Caenorhabditis elegans CELE_F33A8.4 CTCHY-type domain-containing protein

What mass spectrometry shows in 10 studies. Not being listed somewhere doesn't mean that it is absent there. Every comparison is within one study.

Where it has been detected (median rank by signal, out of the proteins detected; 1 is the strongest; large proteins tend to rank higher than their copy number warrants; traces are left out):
  gonad — rank 1600 of 2500 (1 study)
  young adult — rank 2500 of 5200 (2 studies, 2100 to 3000)
  whole animal — rank 2400 of 4700 (2 studies, 2300 to 2600)
  whole body — rank 2800 of 5200 (2 studies, 2700 to 2900)

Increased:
  whole adult Caenorhabditis elegans worms fed E. coli HT115 | ncl-1 RNAi vs control RNAi at adult day 6 | 2.2x (n=5)
  whole adult Caenorhabditis elegans worms fed E. coli HT115 | ncl-1 RNAi vs control RNAi at adult day 12 | 2.9x (n=5)

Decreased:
  whole L1 larvae of Caenorhabditis elegans (wild type N2) | UV-B (60 mJ/cm2, 6 h) vs mock treatment | 1.6x (n=5)
  whole adult Caenorhabditis elegans worms fed E. coli HT115 | adult day 12 vs adult day 2, both control RNAi | 1.8x (n=5)

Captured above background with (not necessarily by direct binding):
  oligo(dT) pull-downs from young adult vhl-1(ok161) mutant Caenorhabditis elegans worms | UV-crosslinked vs non-crosslinked oligo(dT) capture, vhl-1(ok161) mutant | quantified only in vhl-1 crosslinked (n=2)

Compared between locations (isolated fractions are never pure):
  Caenorhabditis elegans | gonad vs intestine, tissue pooled from five worms | 6.9x higher (n=4)